CALCOCO2 (SKICH domain-containing protein) in Gallus gallus [E1BRX6]

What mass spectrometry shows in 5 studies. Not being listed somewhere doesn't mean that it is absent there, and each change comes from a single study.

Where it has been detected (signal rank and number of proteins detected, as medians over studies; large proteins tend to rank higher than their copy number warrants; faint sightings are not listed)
bursa of Fabricius (Gallus gallus with Reticuloendotheliosis virus) — #1800 of 5600 (1 study)
embryonic fibroblasts — #1500 of 2300 (1 study)
DT40 cells — #2400 of 6100 (1 study)

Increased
chondrogenic micromass cultures from chicken embryonic limb bud chondroprogenitor cells; day 15 vs day 1 of chondrogenic culture: 2.2-fold (n=3)

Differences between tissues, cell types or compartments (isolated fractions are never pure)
Gallus gallus embryo cells; migrasomes (collagen) vs cell body: 1.4-fold lower (n=3)
Gallus gallus embryo cells; migrasomes (trypsin) vs cell body: 1.5-fold lower (n=2)